Danio rerio lmnb2, Lamin-B2

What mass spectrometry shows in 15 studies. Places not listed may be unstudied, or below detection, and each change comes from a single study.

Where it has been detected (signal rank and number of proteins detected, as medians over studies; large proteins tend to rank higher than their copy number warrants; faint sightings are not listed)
  sperm — #78 of 4700 (1 study)
  larva — #50 of 1300 (1 study)
  atrium — #140 of 5300 (1 study)
  endothelial cells — #130 of 2000 (1 study)
  testis — #100 of 1100 (1 study)
  ventricle — #240 of 5000 (1 study)
  embryo — #120 of 1000 (2 studies, 81 to 160)
  PAC2 cells — #440 of 6400 (1 study)
  larval trunk — #440 of 5700 (1 study)
  eye — #240 of 1700 (2 studies, 230 to 250)
  liver — #460 of 5200 (1 study)
  heart atrium — #300 of 830 (1 study)
  heart — #450 of 1200 (1 study)
  tectum and habenula — #380 of 720 (1 study)

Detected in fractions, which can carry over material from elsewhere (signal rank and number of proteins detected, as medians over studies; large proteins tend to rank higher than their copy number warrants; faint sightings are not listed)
  retina photoreceptors, outer segments — #250 of 1000 (1 study)